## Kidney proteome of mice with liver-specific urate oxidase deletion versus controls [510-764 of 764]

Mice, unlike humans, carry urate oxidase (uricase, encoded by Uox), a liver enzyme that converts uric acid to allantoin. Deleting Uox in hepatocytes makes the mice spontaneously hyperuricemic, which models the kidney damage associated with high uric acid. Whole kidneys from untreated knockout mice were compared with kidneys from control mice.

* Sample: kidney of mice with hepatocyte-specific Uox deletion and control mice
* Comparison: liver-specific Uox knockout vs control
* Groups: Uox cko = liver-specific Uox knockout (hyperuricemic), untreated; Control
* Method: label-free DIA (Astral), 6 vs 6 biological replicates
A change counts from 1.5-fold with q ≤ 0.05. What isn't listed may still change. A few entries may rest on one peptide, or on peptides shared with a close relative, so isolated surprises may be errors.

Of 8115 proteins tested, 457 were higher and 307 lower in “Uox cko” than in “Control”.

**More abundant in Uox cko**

| symbol | name | fold |
| --- | --- | --- |
| Adh1 | Alcohol dehydrogenase 1 | 1.8× |
| Naaa | N-acylethanolamine-hydrolyzing acid amidase | 1.8× |
| Tmem43 | Transmembrane protein 43 | 1.8× |
| Mfsd10 | Major facilitator superfamily domain-containing protein 10 | 1.8× |
| P3h1 | Prolyl 3-hydroxylase 1 | 1.8× |
| Rftn1 | Raftlin | 1.8× |
| Ifitm3 | Interferon-induced transmembrane protein 3 | 1.8× |
| Vwa1 | von Willebrand factor A domain-containing protein 1 | 1.8× |
| Serpine2 | Glia-derived nexin | 1.8× |
| C1qc | Complement C1q subcomponent subunit C | 1.8× |
| Stat2 | Signal transducer and activator of transcription 2 | 1.8× |
| Plec | Plectin | 1.8× |
| Ryr3 | Ryanodine receptor 3 | 1.8× |
| Itgax | Integrin alpha-X | 1.8× |
| Stmn1 | Stathmin | 1.8× |
| Haghl | Hydroxyacylglutathione hydrolase-like protein | 1.8× |
| Crip1 | Cysteine-rich protein 1 | 1.8× |
| Nfkbia | NF-kappa-B inhibitor alpha | 1.8× |
| Esyt1 | Extended synaptotagmin-1 | 1.8× |
| Phf11 | PHD finger protein 11 | 1.8× |
| Trex1 | Three-prime repair exonuclease 1 | 1.8× |
| Tgfbi | Transforming growth factor-beta-induced protein ig-h3 | 1.8× |
| Tuba3a | Tubulin alpha-3 chain | 1.8× |
| Ifit2 | Interferon-induced protein with tetratricopeptide repeats 2 | 1.8× |
| Tap1 | Antigen peptide transporter 1 | 1.8× |
| Oas1a | 2'-5'-oligoadenylate synthase 1A | 1.8× |
| Gng10 | Guanine nucleotide-binding protein G(I)/G(S)/G(O) subunit gamma-10 | 1.8× |
| Tdp1 | Tyrosyl-DNA phosphodiesterase 1 | 1.8× |
| Clec2d | C-type lectin domain family 2 member D | 1.8× |
| Lxn | Latexin | 1.8× |
| Clu | Clusterin | 1.7× |
| Scn7a | Sodium channel protein type 7 subunit alpha | 1.7× |
| Tubb6 | Tubulin beta-6 chain | 1.7× |
| Myl3 | Myosin light chain 3 | 1.7× |
| Spin1 | Spindlin-1 | 1.7× |
| Csrp3 | Cysteine and glycine-rich protein 3 | 1.7× |
| Glipr2 | Golgi-associated plant pathogenesis-related protein 1 | 1.7× |
| Gusb | Beta-glucuronidase | 1.7× |
| Pea15 | Astrocytic phosphoprotein PEA-15 | 1.7× |
| Arsa | Arylsulfatase A | 1.7× |
| Fkbp10 | Peptidyl-prolyl cis-trans isomerase FKBP10 | 1.7× |
| Shfl | Shiftless antiviral inhibitor of ribosomal frameshifting protein homolog | 1.7× |
| Gbp2 | Guanylate-binding protein 2 | 1.7× |
| Dtx3l | E3 ubiquitin-protein ligase DTX3L | 1.7× |
| Serpina1f | Alpha-1-antitrypsin 1-6 | 1.7× |
| env | Envelope polyprotein | 1.7× |
| Spcs1 | Signal peptidase complex subunit 1 | 1.7× |
| Col14a1 | Collagen alpha-1(XIV) chain | 1.7× |
| Rab31 | Ras-related protein Rab-31 | 1.7× |
| Tap2 | Antigen peptide transporter 2 | 1.7× |
| Zbp1 | Z-DNA-binding protein 1 | 1.7× |
| Ifit3 | Interferon-induced protein with tetratricopeptide repeats 3 | 1.7× |
| IgG1 | Kappa light chain variable region | 1.7× |
| Scin | Scinderin | 1.7× |
| Cfh | Complement factor H | 1.7× |
| Cnn2 | Calponin-2 | 1.7× |
| Fbln5 | Fibulin-5 | 1.7× |
| Tagln | Transgelin | 1.7× |
| Tmem115 | Transmembrane protein 115 | 1.7× |
| Irak4 | Interleukin-1 receptor-associated kinase 4 | 1.7× |
| Akap12 | A-kinase anchor protein 12 | 1.7× |
| Nmi | N-myc-interactor | 1.7× |
| Gas6 | Growth arrest-specific protein 6 | 1.7× |
| Mthfd1l | Monofunctional C1-tetrahydrofolate synthase, mitochondrial | 1.7× |
| Entpd2 | Ectonucleoside triphosphate diphosphohydrolase 2 | 1.7× |
| Fscn1 | Fascin | 1.7× |
| Anxa2 | Annexin A2 | 1.7× |
| Bin2 | Bridging integrator 2 | 1.7× |
| Arpc1b | Actin-related protein 2/3 complex subunit 1B | 1.7× |
| Ppp1r18 | Phostensin | 1.7× |
| Capn5 | Calpain-5 | 1.7× |
| Spn | Leukosialin | 1.7× |
| Fnbp1 | Formin-binding protein 1 | 1.7× |
| Gnb4 | Guanine nucleotide-binding protein subunit beta-4 | 1.6× |
| Gimap1 | GTPase IMAP family member 1 | 1.6× |
| Rab8b | Ras-related protein Rab-8B | 1.6× |
| Cbfb | Core-binding factor subunit beta | 1.6× |
| Rbm3 | RNA-binding protein 3 | 1.6× |
| Nxn | Nucleoredoxin | 1.6× |
| Col18a1 | Collagen alpha-1(XVIII) chain | 1.6× |
| Cyp2f2 | Cytochrome P450 2F2 | 1.6× |
| Rcc2 | Protein RCC2 | 1.6× |
| Plgrkt | Plasminogen receptor (KT) | 1.6× |
| Cyria | CYFIP-related Rac1 interactor A | 1.6× |
| Serpinb9 | Leukocyte elastase inhibitor | 1.6× |
| Tsc22d1 | TSC22 domain family protein 1 | 1.6× |
| H2-T23 | H-2 class I histocompatibility antigen, D-37 alpha chain | 1.6× |
| Aldh18a1 | Delta-1-pyrroline-5-carboxylate synthase | 1.6× |
| Serpinb9d | Serine (Or cysteine) peptidase inhibitor, clade B, member 9D | 1.6× |
| Sdf4 | 45 kDa calcium-binding protein | 1.6× |
| Pik3ap1 | Phosphoinositide 3-kinase adapter protein 1 | 1.6× |
| Asah1 | Acid ceramidase | 1.6× |
| Anapc13 | Anaphase-promoting complex subunit 13 | 1.6× |
| Pdgfrb | Platelet-derived growth factor receptor beta | 1.6× |
| C8a | Complement component C8 alpha chain | 1.6× |
| Pltp | Phospholipid transfer protein | 1.6× |
| Flnc | Filamin-C | 1.6× |
| Dolk | Dolichol kinase | 1.6× |
| Lgals9 | Galectin-9 | 1.6× |
| Sh3pxd2b | SH3 and PX domain-containing protein 2B | 1.6× |
| Mcl1 | Induced myeloid leukemia cell differentiation protein Mcl-1 homolog | 1.6× |
| Plod3 | Multifunctional procollagen lysine hydroxylase and glycosyltransferase LH3 | 1.6× |
| Gatad2b | Transcriptional repressor p66-beta | 1.6× |
| Gbp6 | Guanylate-binding protein 6 | 1.6× |
| Plod2 | Procollagen-lysine,2-oxoglutarate 5-dioxygenase 2 | 1.6× |
| Iigp1 | Interferon-inducible GTPase 1 | 1.6× |
| Niban1 | Protein Niban 1 | 1.6× |
| Gpx8 | Probable glutathione peroxidase 8 | 1.6× |
| D17h6s53e | Uncharacterized protein C6orf47 homolog | 1.6× |
| Nucb2 | Nucleobindin-2 | 1.6× |
| Hexb | Beta-hexosaminidase subunit beta | 1.6× |
| Ptgr1 | Prostaglandin reductase 1 | 1.6× |
| Pcna | Proliferating cell nuclear antigen | 1.6× |
| Vat1 | Synaptic vesicle membrane protein VAT-1 homolog | 1.6× |
| Ggt5 | Glutathione hydrolase 5 proenzyme | 1.6× |
| Anxa3 | Annexin A3 | 1.6× |
| Tcaf2 | TRPM8 channel-associated factor 2 | 1.6× |
| Itpk1 | Inositol-tetrakisphosphate 1-kinase | 1.6× |
| P4ha2 | Prolyl 4-hydroxylase subunit alpha-2 | 1.6× |
| Anxa5 | Annexin A5 | 1.6× |
| Apoa4 | Apolipoprotein A-IV | 1.6× |
| Sec11a | Signal peptidase complex catalytic subunit SEC11A | 1.6× |
| Rhog | Rho-related GTP-binding protein RhoG | 1.6× |
| Daglb | Diacylglycerol lipase-beta | 1.6× |
| Vit | Vitrin | 1.6× |
| Bysl | Bystin | 1.6× |
| Fcgr2 | Low affinity immunoglobulin gamma Fc region receptor II | 1.6× |
| Psme2 | Proteasome activator complex subunit 2 | 1.6× |
| Cd302 | CD302 antigen | 1.6× |
| Itgb4 | Integrin beta-4 | 1.6× |
| Actn1 | Alpha-actinin-1 | 1.6× |
| Dnajc10 | DnaJ homolog subfamily C member 10 | 1.6× |
| Pycard | Apoptosis-associated speck-like protein containing a CARD | 1.6× |
| Myl12a | Myosin, light chain 12A, regulatory, non-sarcomeric | 1.6× |
| Clec3b | Tetranectin | 1.6× |
| Lsm3 | U6 snRNA-associated Sm-like protein LSm3 | 1.6× |
| Sec61g | Protein transport protein Sec61 subunit gamma | 1.6× |
| Mxra8 | Matrix remodeling-associated protein 8 | 1.6× |
| Cldn4 | Claudin-4 | 1.6× |
| Rnps1 | RNA-binding protein with serine-rich domain 1 | 1.5× |
| Tmem176b | Transmembrane protein 176B | 1.5× |
| Pdlim7 | PDZ and LIM domain protein 7 | 1.5× |
| Lama2 | Laminin subunit alpha-2 | 1.5× |
| Ror1 | Inactive tyrosine-protein kinase transmembrane receptor ROR1 | 1.5× |
| Tpm1 | Tropomyosin alpha-1 chain | 1.5× |
| Ptpn6 | Tyrosine-protein phosphatase non-receptor type 6 | 1.5× |
| Ctps1 | CTP synthase 1 | 1.5× |
| Npc1 | NPC intracellular cholesterol transporter 1 | 1.5× |
| Psap | Prosaposin | 1.5× |
| Emilin1 | EMILIN-1 | 1.5× |
| Sipa1 | Signal-induced proliferation-associated protein 1 | 1.5× |
| Csrp1 | Cysteine and glycine-rich protein 1 | 1.5× |
| Cbl | E3 ubiquitin-protein ligase CBL | 1.5× |
| Plp2 | Proteolipid protein 2 | 1.5× |
| Flna | Filamin-A | 1.5× |
| Akr1b1 | Aldo-keto reductase family 1 member B1 | 1.5× |
| Cdk6 | Cyclin-dependent kinase 6 | 1.5× |
| Arhgef6 | Rho guanine nucleotide exchange factor 6 | 1.5× |
| Uprt | Uracil phosphoribosyltransferase homolog | 1.5× |
| Tor2a | Torsin-2A | 1.5× |
| H2-Q7 | H-2 class I histocompatibility antigen, Q7 alpha chain | 1.5× |
| Tlr3 | Toll-like receptor 3 | 1.5× |
| Rab32 | Ras-related protein Rab-32 | 1.5× |
| Trim47 | E3 ubiquitin-protein ligase TRIM47 | 1.5× |
| Borcs6 | BLOC-1-related complex subunit 6 | 1.5× |
| Prcp | Lysosomal Pro-X carboxypeptidase | 1.5× |
| Tcirg1 | V-type proton ATPase subunit a | 1.5× |
| Igtp | Immunity-related GTPase family M protein 3 | 1.5× |
| Sema4a | Semaphorin-4A | 1.5× |
| Gda | Guanine deaminase | 1.5× |
| Litaf | Lipopolysaccharide-induced tumor necrosis factor-alpha factor homolog | 1.5× |
| Pfn3 | Profilin-3 | 1.5× |
| Fmnl1 | Formin-like protein 1 | 1.5× |
| Sh3bgrl | Adapter Sh3bgrl | 1.5× |
| Tbc1d2b | TBC1 domain family member 2B | 1.5× |
| Cp | Ceruloplasmin | 1.5× |
| Prdx4 | Peroxiredoxin-4 | 1.5× |
| Capza1 | F-actin-capping protein subunit alpha-1 | 1.5× |
| Pip4k2a | Phosphatidylinositol 5-phosphate 4-kinase type-2 alpha | 1.5× |
| Map4 | Microtubule-associated protein 4 | 1.5× |
| Cnpy4 | Protein canopy homolog 4 | 1.5× |
| Mical1 | [F-actin]-monooxygenase MICAL1 | 1.5× |
| Trim21 | E3 ubiquitin-protein ligase TRIM21 | 1.5× |
| Fut11 | GDP-fucose protein O-fucosyltransferase 4 | 1.5× |
| Hmgb2 | High mobility group protein B2 | 1.5× |
| Rnf213 | E3 ubiquitin-protein ligase RNF213 | 1.5× |
| S100a16 | Protein S100-A16 | 1.5× |

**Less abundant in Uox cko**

| gene | protein | fold |
| --- | --- | --- |
| Mtatp8 | ATP synthase F(0) complex subunit 8 | 1.6× |
| Echdc3 | Enoyl-CoA hydratase domain-containing protein 3, mitochondrial | 1.6× |
| Slc25a45 | Solute carrier family 25 member 45 | 1.6× |
| Slc34a1 | Sodium-dependent phosphate transport protein 2A | 1.5× |
| Galm | Galactose mutarotase | 1.5× |
| Sdhc | Succinate dehydrogenase cytochrome b560 subunit, mitochondrial | 1.5× |
| Fahd1 | Oxaloacetate tautomerase FAHD1, mitochondrial | 1.5× |
| Ak4 | Adenylate kinase 4, mitochondrial | 1.5× |
| Slc25a15 | Mitochondrial ornithine transporter 1 | 1.5× |
| Aldh4a1 | Delta-1-pyrroline-5-carboxylate dehydrogenase, mitochondrial | 1.5× |
| mt-Nd3 | NADH-ubiquinone oxidoreductase chain 3 | 1.5× |
| Hint2 | Adenosine 5'-monophosphoramidase HINT2 | 1.5× |
| Ech1 | Delta(3,5)-Delta(2,4)-dienoyl-CoA isomerase, mitochondrial | 1.5× |
| Haao | 3-hydroxyanthranilate 3,4-dioxygenase | 1.5× |
| Dpys | Dihydropyrimidinase | 1.5× |
| Cdh16 | Cadherin-16 | 1.5× |
| Esrp2 | Epithelial splicing regulatory protein 2 | 1.5× |
| Nsmce3 | Non-structural maintenance of chromosomes element 3 homolog | 1.5× |
| Mif | Macrophage migration inhibitory factor | 1.5× |
| Cox6b1 | Cytochrome c oxidase subunit 6B1 | 1.5× |
| Atp6v0a4 | V-type proton ATPase 116 kDa subunit a 4 | 1.5× |
| Aass | Alpha-aminoadipic semialdehyde synthase, mitochondrial | 1.5× |
| Fam8a1 | RDD domain-containing protein | 1.5× |
| Prxl2b | Prostamide/prostaglandin F synthase | 1.5× |
| Rdh16 | Retinol dehydrogenase 16 | 1.5× |
| Shpk | Sedoheptulokinase | 1.5× |
| Hnf1a | Hepatocyte nuclear factor 1-alpha | 1.5× |
| Ggct | Gamma-glutamylcyclotransferase | 1.5× |
| Slc25a35 | Solute carrier family 25 member 35 | 1.5× |
| Clcnkb | Chloride channel protein ClC-Kb | 1.5× |
| Slc26a1 | Sulfate anion transporter 1 | 1.5× |
| Mmab | Corrinoid adenosyltransferase MMAB | 1.5× |
| Map3k7 | Mitogen-activated protein kinase kinase kinase 7 | 1.5× |
| Acadsb | Short/branched chain specific acyl-CoA dehydrogenase, mitochondrial | 1.5× |
| Ccdc112 | Coiled-coil domain-containing protein 112 | 1.5× |
| Egf | Pro-epidermal growth factor | 1.5× |
| Acmsd | 2-amino-3-carboxymuconate-6-semialdehyde decarboxylase | 1.5× |
| Nudt6 | Nucleoside diphosphate-linked moiety X motif 6 | 1.5× |
| Echs1 | Enoyl-CoA hydratase, mitochondrial | 1.5× |
| Cpt1b | Carnitine O-palmitoyltransferase 1, muscle isoform | 1.5× |
| Gcdh | Glutaryl-CoA dehydrogenase, mitochondrial | 1.5× |
| Mrps18c | Small ribosomal subunit protein bS18m | 1.5× |
| Clrn3 | Clarin-3 | 1.5× |
| Glud1 | Glutamate dehydrogenase 1, mitochondrial | 1.5× |
| Pdzk1 | Na(+)/H(+) exchange regulatory cofactor NHE-RF3 | 1.5× |
| Slc43a2 | Large neutral amino acids transporter small subunit 4 | 1.5× |
| Nipsnap1 | Protein NipSnap homolog 1 | 1.5× |
| Folh1 | Glutamate carboxypeptidase 2 | 1.5× |
| C2cd2l | Phospholipid transfer protein C2CD2L | 1.5× |
| Mpp1 | 55 kDa erythrocyte membrane protein | 1.5× |
| Atp6v0d2 | V-type proton ATPase subunit d 2 | 1.5× |
| Oxct1 | Succinyl-CoA:3-ketoacid coenzyme A transferase 1, mitochondrial | 1.5× |
| Uqcrq | Cytochrome b-c1 complex subunit 8 | 1.5× |
| Msrb2 | Methionine-R-sulfoxide reductase B2, mitochondrial | 1.5× |
| Hadha | Trifunctional enzyme subunit alpha, mitochondrial | 1.5× |
| L2hgdh | L-2-hydroxyglutarate dehydrogenase, mitochondrial | 1.5× |
| Plvap | Plasmalemma vesicle-associated protein | 1.5× |
| Suclg2 | Succinate--CoA ligase [GDP-forming] subunit beta, mitochondrial | 1.5× |
| Fmo1 | Flavin-containing monooxygenase 1 | 1.5× |
| Qdpr | Dihydropteridine reductase | 1.5× |
| Atp5f1c | ATP synthase F(1) complex subunit gamma, mitochondrial | 1.5× |
| Amt | Aminomethyltransferase, mitochondrial | 1.5× |
| Chchd6 | MICOS complex subunit Mic25 | 1.5× |
| Tmem256 | Transmembrane protein 256 | 1.5× |
| Fn3k | Fructosamine-3-kinase | 1.5× |
| Slc19a1 | Reduced folate transporter | 1.5× |
| Fam210a | Protein FAM210A | 1.5× |
| Pdp2 | [Pyruvate dehydrogenase [acetyl-transferring]]-phosphatase 2, mitochondrial | 1.5× |